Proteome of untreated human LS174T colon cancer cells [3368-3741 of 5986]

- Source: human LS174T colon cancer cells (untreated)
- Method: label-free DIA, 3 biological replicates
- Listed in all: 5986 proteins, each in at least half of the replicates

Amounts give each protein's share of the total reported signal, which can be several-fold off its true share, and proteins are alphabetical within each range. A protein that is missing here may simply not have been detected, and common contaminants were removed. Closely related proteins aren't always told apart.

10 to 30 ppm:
gene,name
AASS,"Alpha-aminoadipic semialdehyde synthase, mitochondrial"
ABCB10,"ATP-binding cassette sub-family B member 10, mitochondrial"
ABCC1,Multidrug resistance-associated protein 1
ACACB/ACACA,Acetyl-CoA carboxylase 2
ACAD8,"Isobutyryl-CoA dehydrogenase, mitochondrial"
ACOT8,Acyl-coenzyme A thioesterase 8
ACTR10,Actin-related protein 10
ACTR6,Actin-related protein 6
AGO2,Protein argonaute-2
AGPAT3,1-acyl-sn-glycerol-3-phosphate acyltransferase gamma
ALG13,UDP-N-acetylglucosamine transferase subunit ALG13
ANKFY1,Rabankyrin-5
ANKRD22,Ankyrin repeat domain-containing protein 22
ANKRD28,Serine/threonine-protein phosphatase 6 regulatory ankyrin repeat subunit A
ARFGAP3,ADP-ribosylation factor GTPase-activating protein 3
ARFGEF2,Brefeldin A-inhibited guanine nucleotide-exchange protein 2
ARHGAP12,Rho GTPase-activating protein 12
ARHGAP4,Rho GTPase-activating protein 4
ASB6,Ankyrin repeat and SOCS box protein 6
ASF1A,Histone chaperone ASF1A
AURKB,Aurora kinase B
BABAM1,BRISC and BRCA1-A complex member 1
BAG1,BAG family molecular chaperone regulator 1
BAIAP2,BAR/IMD domain-containing adapter protein 2
BAIAP2L1,BAR/IMD domain-containing adapter protein 2-like 1
BCS1L,Mitochondrial chaperone BCS1
BGN,Biglycan
BLVRA,Biliverdin reductase A
BNIP1,Vesicle transport protein SEC20
BOLA3,BolA-like protein 3
BROX,BRO1 domain-containing protein BROX
BUB1B,Mitotic checkpoint serine/threonine-protein kinase BUB1 beta
C11orf68,UPF0696 protein C11orf68
C2orf49,Ashwin
CASP4,Caspase-4
CBLL1,E3 ubiquitin-protein ligase Hakai
CD276,CD276 antigen
CDC123,Translation initiation factor eIF2 assembly protein
CDC20,Cell division cycle protein 20 homolog
CDC42EP4,Cdc42 effector protein 4
CDK8/CDK19,Cyclin-dependent kinase 8
CDS2,Phosphatidate cytidylyltransferase 2
CENPB,Major centromere autoantigen B
CENPC,Centromere protein C
CENPV,Centromere protein V
CEP290,Centrosomal protein of 290 kDa
CETN2,Centrin-2
CHEK1,Serine/threonine-protein kinase Chk1
CHMP3,Charged multivesicular body protein 3
CHMP7,Charged multivesicular body protein 7
CLCN7,H(+)/Cl(-) exchange transporter 7
CLDN1,Claudin-1
CLN6,Ceroid-lipofuscinosis neuronal protein 6
CLPTM1L,Lipid scramblase CLPTM1L
CMTR1,Cap-specific mRNA (nucleoside-2'-O-)-methyltransferase 1
CNOT2,CCR4-NOT transcription complex subunit 2
COA3,"Cytochrome c oxidase assembly factor 3 homolog, mitochondrial"
COG3,Conserved oligomeric Golgi complex subunit 3
COMMD1,COMM domain-containing protein 1
CPD,Carboxypeptidase D
CPPED1,Serine/threonine-protein phosphatase CPPED1
CRYL1,Lambda-crystallin homolog
CTDSPL2,CTD small phosphatase-like protein 2
CTSA,Lysosomal protective protein
CYB5R1,NADH-cytochrome b5 reductase 1
DAG1,Dystroglycan 1
DBT,"Lipoamide acyltransferase component of branched-chain alpha-keto acid dehydrogenase complex, mitochondrial"
DCAF11,DDB1- and CUL4-associated factor 11
DCTN3,Dynactin subunit 3
DDAH2,Putative hydrolase DDAH2
DDX10,Probable ATP-dependent RNA helicase DDX10
DDX55,ATP-dependent RNA helicase DDX55
DENND4C,DENN domain-containing protein 4C
DGLUCY,"D-glutamate cyclase, mitochondrial"
DHRS4,Dehydrogenase/reductase SDR family member 4
DHX36,ATP-dependent DNA/RNA helicase DHX36
DHX8,ATP-dependent RNA helicase DHX8
DIP2B,Disco-interacting protein 2 homolog B
DIPK2A,Divergent protein kinase domain 2A
DLG3,Disks large homolog 3
DMAC1,Distal membrane-arm assembly complex protein 1
DNAJB12,DnaJ homolog subfamily B member 12
DPP7,Dipeptidyl peptidase 2
DUS1L,tRNA-dihydrouridine(16/17) synthase [NAD(P)(+)]-like
EARS2,"Nondiscriminating glutamyl-tRNA synthetase EARS2, mitochondrial"
EEFSEC,Selenocysteine-specific elongation factor
EIF2B5,Translation initiation factor eIF2B subunit epsilon
ELMO3,Engulfment and cell motility protein 3
ELOVL5,Very long chain fatty acid elongase 5
ELP3,Elongator complex protein 3
ENSA,Alpha-endosulfine
EPB41L4B,Band 4.1-like protein 4B
EPB41L5,Band 4.1-like protein 5
EPHB4,Ephrin type-B receptor 4
ERBB3,Receptor tyrosine-protein kinase erbB-3
ERI3,ERI1 exoribonuclease 3
ERO1B/ERO1A,ERO1-like protein beta
ESCO2,N-acetyltransferase ESCO2
ESF1,ESF1 homolog
EXOC1,Exocyst complex component 1
EXOC2,Exocyst complex component 2
EXOC6,Exocyst complex component 6
EXOSC4,Exosome complex component RRP41
FAAH,Fatty-acid amide hydrolase 1
FARS2,"Phenylalanine--tRNA ligase, mitochondrial"
FBXO22,F-box only protein 22
FERMT1,Fermitin family homolog 1
FHOD1,FH1/FH2 domain-containing protein 1
FXN,"Frataxin, mitochondrial"
G6PC3,Glucose-6-phosphatase 3
GALE,UDP-glucose 4-epimerase
GALNT2,Polypeptide N-acetylgalactosaminyltransferase 2
GGA1,ADP-ribosylation factor-binding protein GGA1
GLTPD2,Glycolipid transfer protein domain-containing protein 2
GLYR1,Cytokine-like nuclear factor N-PAC
GOLIM4,Golgi integral membrane protein 4
GPAT3,Glycerol-3-phosphate acyltransferase 3
GRK2,Beta-adrenergic receptor kinase 1
GRN,Progranulin
GSDMA,Gasdermin-A
GTF2E2,Transcription initiation factor IIE subunit beta
GTPBP10,GTP-binding protein 10
GUF1,"Translation factor GUF1, mitochondrial"
GULP1,PTB domain-containing engulfment adapter protein 1
HARS2,"Histidine--tRNA ligase, mitochondrial"
HID1,Protein HID1
HMG20A,High mobility group protein 20A
HMGCR,3-hydroxy-3-methylglutaryl-coenzyme A reductase
IMPA1,Inositol monophosphatase 1
INPP1,Inositol polyphosphate 1-phosphatase
INTS2,Integrator complex subunit 2
INTS7,Integrator complex subunit 7
ITCH,E3 ubiquitin-protein ligase Itchy homolog
ITPRID2,Protein ITPRID2
JUND,Transcription factor JunD
KAT7,Histone acetyltransferase KAT7
KATNA1,Katanin p60 ATPase-containing subunit A1
KCMF1,E3 ubiquitin-protein ligase KCMF1
KIF22,Kinesin-like protein KIF22
KLK6,Kallikrein-6
LCLAT1,Lysocardiolipin acyltransferase 1
LCMT1,Leucine carboxyl methyltransferase 1
LGMN,Legumain
LRRC41,Leucine-rich repeat-containing protein 41
LRRC57,Leucine-rich repeat-containing protein 57
LRRC8D,Volume-regulated anion channel subunit LRRC8D
LRWD1,Leucine-rich repeat and WD repeat-containing protein 1
LSM3,U6 snRNA-associated Sm-like protein LSm3
MAP2K4,Dual specificity mitogen-activated protein kinase kinase 4
MAPK13,Mitogen-activated protein kinase 13
MBD3,Methyl-CpG-binding domain protein 3
MECR,"Enoyl-[acyl-carrier-protein] reductase, mitochondrial"
MEMO1,Protein MEMO1
METTL14,N(6)-adenosine-methyltransferase non-catalytic subunit METTL14
MGME1,Mitochondrial genome maintenance exonuclease 1
MICOS13,MICOS complex subunit MIC13
MIER1,Mesoderm induction early response protein 1
MKRN1,E3 ubiquitin-protein ligase makorin-1
MOCOS,Molybdenum cofactor sulfurase
MOCS2,Molybdopterin synthase catalytic subunit
MOSPD2,Motile sperm domain-containing protein 2
MRPL42,Large ribosomal subunit protein mL42
MRPS33,Small ribosomal subunit protein mS33
MSRB2,"Methionine-R-sulfoxide reductase B2, mitochondrial"
MT-ND1,NADH-ubiquinone oxidoreductase chain 1
MT-ND2,NADH-ubiquinone oxidoreductase chain 2
MTA1,Metastasis-associated protein MTA1
MTARC2,Mitochondrial amidoxime reducing component 2
MTIF2,"Translation initiation factor IF-2, mitochondrial"
MTO1,"5-taurinomethyluridine-[tRNA] synthase subunit MTO1, mitochondrial"
MYD88,Myeloid differentiation primary response protein MyD88
NAA35,"N-alpha-acetyltransferase 35, NatC auxiliary subunit"
NAGLU,Alpha-N-acetylglucosaminidase
NCAPG2,Condensin-2 complex subunit G2
NCK2,Cytoplasmic protein NCK2
NCOA4,Nuclear receptor coactivator 4
NCOR1,Nuclear receptor corepressor 1
NCSTN,Nicastrin
NDC1,Nucleoporin NDC1
NDC80,Kinetochore protein NDC80 homolog
NDE1,Nuclear distribution protein nudE homolog 1
NDUFA7,NADH dehydrogenase [ubiquinone] 1 alpha subcomplex subunit 7
NDUFAF1,"Complex I intermediate-associated protein 30, mitochondrial"
NDUFC2,NADH dehydrogenase [ubiquinone] 1 subunit C2
NDUFS6,"NADH dehydrogenase [ubiquinone] iron-sulfur protein 6, mitochondrial"
NFIX,Nuclear factor 1 X-type
NFKB2,Nuclear factor NF-kappa-B p100 subunit
NHSL3,NHS-like protein 3
NMNAT1,Nicotinamide/nicotinic acid mononucleotide adenylyltransferase 1
NMRAL1,NmrA-like family domain-containing protein 1
NOB1,RNA-binding protein NOB1
NSD2,Histone-lysine N-methyltransferase NSD2
NT5C2,Cytosolic purine 5'-nucleotidase
NUDCD3,NudC domain-containing protein 3
NUDT16,U8 snoRNA-decapping enzyme
NUDT2,Bis(5'-nucleosyl)-tetraphosphatase [asymmetrical]
NUP62,Nuclear pore glycoprotein p62
OCRL,Inositol polyphosphate 5-phosphatase OCRL
OPLAH,5-oxoprolinase
ORC3,Origin recognition complex subunit 3
ORC4,Origin recognition complex subunit 4
OSBPL11,Oxysterol-binding protein-related protein 11
P3H1,Prolyl 3-hydroxylase 1
PACSIN3,Protein kinase C and casein kinase substrate in neurons protein 3
PAK1,Serine/threonine-protein kinase PAK 1
PAXBP1,PAX3- and PAX7-binding protein 1
PCBD2,Pterin-4-alpha-carbinolamine dehydratase 2
PCF11,Pre-mRNA cleavage complex 2 protein Pcf11
PCLAF,PCNA-associated factor
PCM1,Pericentriolar material 1 protein
PDCD2L,Programmed cell death protein 2-like
PDF,"Peptide deformylase, mitochondrial"
PDK2,"[Pyruvate dehydrogenase (acetyl-transferring)] kinase isozyme 2, mitochondrial"
PDK3,"[Pyruvate dehydrogenase (acetyl-transferring)] kinase isozyme 3, mitochondrial"
PEX11B,Peroxisomal membrane protein 11B
PFDN2,Prefoldin subunit 2
PFDN6,Prefoldin subunit 6
PGGT1B,Geranylgeranyl transferase type-1 subunit beta
PHYH,"Phytanoyl-CoA dioxygenase, peroxisomal"
PIGK,GPI-anchor transamidase
PIK3C2A,Phosphatidylinositol 4-phosphate 3-kinase C2 domain-containing subunit alpha
PLEKHA1,Pleckstrin homology domain-containing family A member 1
PLSCR1,Phospholipid scramblase 1
PNKP,Bifunctional polynucleotide phosphatase/kinase
POLB,DNA polymerase beta
POLD2,DNA polymerase delta subunit 2
POLR3C,DNA-directed RNA polymerase III subunit RPC3
POP4,Ribonuclease P protein subunit p29
PPIL1,Peptidyl-prolyl cis-trans isomerase-like 1
PPOX,Protoporphyrinogen oxidase
PPP1R13L,RelA-associated inhibitor
PPP6R1,Serine/threonine-protein phosphatase 6 regulatory subunit 1
PPWD1,Peptidylprolyl isomerase domain and WD repeat-containing protein 1
PRB3,Basic salivary proline-rich protein 3
PRCP,Lysosomal Pro-X carboxypeptidase
PREB,Guanine nucleotide-exchange factor SEC12
PRKAB1,5'-AMP-activated protein kinase subunit beta-1
PRKAG1,5'-AMP-activated protein kinase subunit gamma-1
PRKCA,Protein kinase C alpha type
PRNP,Major prion protein
PRRC2A,Protein PRRC2A
PSMB9,Proteasome subunit beta type-9
PTGFRN,Prostaglandin F2 receptor negative regulator
PXN,Paxillin
QRICH1,Transcriptional regulator QRICH1
RAB19,Ras-related protein Rab-19
RAB24,Ras-related protein Rab-24
RAB3GAP1,Rab3 GTPase-activating protein catalytic subunit
RAB43,Ras-related protein Rab-43
RABGAP1,Rab GTPase-activating protein 1
RACGAP1,Rac GTPase-activating protein 1
RAD23A,UV excision repair protein RAD23 homolog A
RAP2C,Ras-related protein Rap-2c
RBM15B,Putative RNA-binding protein 15B
RELCH,RAB11-binding protein RELCH
REPS1,RalBP1-associated Eps domain-containing protein 1
RETREG3,Reticulophagy regulator 3
REXO4,RNA exonuclease 4
RFX1,MHC class II regulatory factor RFX1
RNF113A,E3 ubiquitin-protein ligase RNF113A
RNF114,E3 ubiquitin-protein ligase RNF114
RNF13,E3 ubiquitin-protein ligase RNF13
RNF149,E3 ubiquitin-protein ligase RNF149
RNF213,E3 ubiquitin-protein ligase RNF213
RPP21,Ribonuclease P protein subunit p21
RPP38,Ribonuclease P protein subunit p38
RPS6KA5,Ribosomal protein S6 kinase alpha-5
RSF1,Remodeling and spacing factor 1
RTN1,Reticulon-1
RUSF1,RUS family member 1
S100A14,Protein S100-A14
SAP130,Histone deacetylase complex subunit SAP130
SCML2,Sex comb on midleg-like protein 2
SCYL2,SCY1-like protein 2
SDE2,Splicing regulator SDE2
SDF4,45 kDa calcium-binding protein
SDSL,Serine dehydratase-like
SEC11C,Signal peptidase complex catalytic subunit SEC11C
SFXN3,Sideroflexin-3
SGCA,Alpha-sarcoglycan
SH3BP1,SH3 domain-binding protein 1
SH3BP4,SH3 domain-binding protein 4
SHPRH,E3 ubiquitin-protein ligase SHPRH
SIL1,Nucleotide exchange factor SIL1
SLBP,Histone RNA hairpin-binding protein
SLC12A7,Solute carrier family 12 member 7
SLC30A9,"Proton-coupled zinc antiporter SLC30A9, mitochondrial"
SMAP2,Stromal membrane-associated protein 2
SNF8,Vacuolar-sorting protein SNF8
SNTB2,Beta-2-syntrophin
SPATS2,Spermatogenesis-associated serine-rich protein 2
SPDL1,Protein Spindly
SPINT1,Kunitz-type protease inhibitor 1
SRBD1,S1 RNA-binding domain-containing protein 1
SRR,Serine racemase
SSH3,Protein phosphatase Slingshot homolog 3
STAG2,Cohesin subunit SA-2
STAM2,Signal transducing adapter molecule 2
STEAP3,Metalloreductase STEAP3
STXBP6,Syntaxin-binding protein 6
SWAP70,Switch-associated protein 70
TAB1,TGF-beta-activated kinase 1 and MAP3K7-binding protein 1
TACC3,Transforming acidic coiled-coil-containing protein 3
TAOK3,Serine/threonine-protein kinase TAO3
TAP1,Antigen peptide transporter 1
TASOR,Protein TASOR
TBC1D10B,TBC1 domain family member 10B
TBC1D17,TBC1 domain family member 17
TCF20,Transcription factor 20
TELO2,Telomere length regulation protein TEL2 homolog
TEX10,Testis-expressed protein 10
THOC7,THO complex subunit 7
TIGAR,"Fructose-2,6-bisphosphatase TIGAR"
TIMMDC1,"Complex I assembly factor TIMMDC1, mitochondrial"
TMA16,Translation machinery-associated protein 16
TMED1,Transmembrane emp24 domain-containing protein 1
TMED8,Protein TMED8
TMEM14C,Transmembrane protein 14C
TMEM208,Transmembrane protein 208
TMEM45B,Transmembrane protein 45B
TMF1,TATA element modulatory factor
TMX4,Thioredoxin-related transmembrane protein 4
TNPO2,Transportin-2
TP53I3,Quinone oxidoreductase PIG3
TP53RK,EKC/KEOPS complex subunit TP53RK
TPRG1L,Tumor protein p63-regulated gene 1-like protein
TRABD,TraB domain-containing protein
TRABD2A,Metalloprotease TIKI1
TRAPPC11,Trafficking protein particle complex subunit 11
TRAPPC2L,Trafficking protein particle complex subunit 2-like protein
TREMBL:Q1RMK2,
TRIM33,E3 ubiquitin-protein ligase TRIM33
TRIM56,E3 ubiquitin-protein ligase TRIM56
TRMT1,tRNA (guanine(26)-N(2))-dimethyltransferase
TSEN34,tRNA-splicing endonuclease subunit Sen34
TSEN54,tRNA-splicing endonuclease subunit Sen54
TSPAN15,Tetraspanin-15
TTC5,Tetratricopeptide repeat protein 5
TUBGCP4,Gamma-tubulin complex component 4
UACA,Uveal autoantigen with coiled-coil domains and ankyrin repeats
UBE2F,NEDD8-conjugating enzyme UBE2F
UBE2G2,Ubiquitin-conjugating enzyme E2 G2
UBE3C,Ubiquitin-protein ligase E3C
UBE4A,Ubiquitin conjugation factor E4 A
UBE4B,Ubiquitin conjugation factor E4 B
UBQLN2/UBQLN1,Ubiquilin-2
UBR5,E3 ubiquitin-protein ligase UBR5
UNC119B,Protein unc-119 homolog B
UQCR10,Cytochrome b-c1 complex subunit 9
USP3,Ubiquitin carboxyl-terminal hydrolase 3
USP47,Ubiquitin carboxyl-terminal hydrolase 47
UTRN,Utrophin
VDR,Vitamin D3 receptor
VIRMA,Protein virilizer homolog
VPS13A,Intermembrane lipid transfer protein VPS13A
VPS13C,Intermembrane lipid transfer protein VPS13C
VPS26C,Vacuolar protein sorting-associated protein 26C
VPS72,Vacuolar protein sorting-associated protein 72 homolog
VRK2,Serine/threonine-protein kinase VRK2
VTI1B,Vesicle transport through interaction with t-SNAREs homolog 1B
WAC,WW domain-containing adapter protein with coiled-coil
WLS,Protein wntless homolog
XPC,DNA repair protein complementing XP-C cells
YIPF3,Protein YIPF3
YIPF4,Protein YIPF4
YJU2,Splicing factor YJU2
ZBTB7B,Zinc finger and BTB domain-containing protein 7B
ZDHHC20,Palmitoyltransferase ZDHHC20
ZFPL1,Zinc finger protein-like 1
ZMYND8,MYND-type zinc finger-containing chromatin reader ZMYND8
ZNF217,Zinc finger protein 217
ZNF24,Zinc finger protein 24
ZNF330,Zinc finger protein 330
ZNF511,Zinc finger protein 511